# prfC (Peptide chain release factor RF3) in Escherichia coli

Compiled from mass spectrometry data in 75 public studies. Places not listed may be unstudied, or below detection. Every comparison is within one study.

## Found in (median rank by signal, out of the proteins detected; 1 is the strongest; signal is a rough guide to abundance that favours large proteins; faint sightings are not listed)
cultured cells (Escherichia coli with Escherichia virus T7) — no. 160 of 2700 (1 study)
cultured cells — no. 470 of 1700 (63 studies, middle half 360 to 580)
cultured cells (Escherichia coli with Eggerthella lenta) — no. 430 of 1300 (1 study)
cultured cells (Escherichia coli with Escherichia phage hildybeyeler) — no. 590 of 2400 (1 study)
cultured cells (Escherichia coli with Piromyces finnis) — no. 530 of 1600 (1 study)
adhered cells — no. 430 of 1000 (1 study)
biofilm — no. 610 of 2100 (2 studies, 600 to 630)

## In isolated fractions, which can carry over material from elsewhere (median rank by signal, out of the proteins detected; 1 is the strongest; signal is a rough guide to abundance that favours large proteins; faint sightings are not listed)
cultured cells, extracellular vesicles — no. 190 of 750 (1 study)
culture medium (Escherichia phage lambda with Escherichia coli) — no. 280 of 1500 (1 study)
cultured cells, membrane vesicles, gradient fraction 10 — no. 260 of 1100 (1 study)
cultured cells, membrane vesicles — no. 300 of 1500 (1 study)
cultured cells, membrane vesicles, gradient fraction 8 — no. 380 of 2000 (1 study)
cultured cells, membrane vesicles, gradient fraction 11 — no. 400 of 1900 (1 study)
cultured cells, membrane vesicles, gradient fraction 7 — no. 410 of 2000 (1 study)
cultured cells, 20S particles — no. 320 of 1100 (1 study)
cultured cells, membrane vesicles, gradient fraction 6 — no. 530 of 2000 (1 study)
cultured cells, membranes — no. 550 of 2000 (1 study)
cultured cells, soluble fraction — no. 620 of 2100 (1 study)

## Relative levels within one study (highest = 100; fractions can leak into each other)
fractions of cultured cells: membrane vesicles, gradient fraction 8 100, membrane vesicles 100, membrane vesicles, gradient fraction 7 91, membrane vesicles, gradient fraction 10 88, down to membrane vesicles, gradient fraction 3 43

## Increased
corramycin (0.125x MIC) vs DMSO [Escherichia coli ATCC 25922 cells grown in LB to early stationary phase]: 1.9× (n=4)
EPEC-0 infection (2 h) vs uninfected [human SNU-C5 colorectal cancer cells]: 7× (n=2)
EPEC-1 infection (2 h) vs uninfected [human SNU-C5 colorectal cancer cells]: 33× (n=2)
EPEC-2 infection (2 h) vs uninfected [human SNU-C5 colorectal cancer cells]: 28× (n=2)
EPEC-1 TirAA infection (2 h) vs uninfected [human SNU-C5 colorectal cancer cells]: 41× (n=2)

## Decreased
periplasmic hGH production (DsbA signal peptide) vs empty vector [Escherichia coli W3110 Δrha cells carrying a rhamnose-inducible expression vector, grown in LB]: 1.7× (n=3)
periplasmic hGH production (Hbp signal peptide) vs empty vector [Escherichia coli W3110 Δrha cells carrying a rhamnose-inducible expression vector, grown in LB]: 1.6× (n=3)
fur deletion vs wild type, anaerobic growth [uropathogenic Escherichia coli CFT073 cells grown in MOPS glucose minimal medium]: 1.6× (n=3)
early stationary phase vs exponential phase [Escherichia coli K-12 DH5α cells grown in M9LB medium]: 1.5× (n=3)
evolved K4Me1 vs K4e parental strain, during mevalonate production [engineered formatotrophic Escherichia coli K4 strains carrying the mevalonate pathway plasmid]: 1.6× (n=4)
evolved K4Me2 vs K4e parental strain, during mevalonate production [engineered formatotrophic Escherichia coli K4 strains carrying the mevalonate pathway plasmid]: 1.9× (n=4)

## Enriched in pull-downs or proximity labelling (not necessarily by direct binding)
RpoC-3xFLAG pull-down vs no-FLAG control pull-down [anti-FLAG pull-downs from formaldehyde-crosslinked Escherichia coli MG1655 cultures]: 2.2× (n=3)

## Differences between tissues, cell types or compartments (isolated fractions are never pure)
Tris/Triton X-100-soluble fraction vs Tris-soluble fraction [Escherichia coli K-12 MG1655 cells grown in LB to early stationary phase]: quantified only in Tris-soluble (n=3)
outer membrane vesicles vs parent whole bacteria [Escherichia coli cultured cells]: 99× higher (n=3)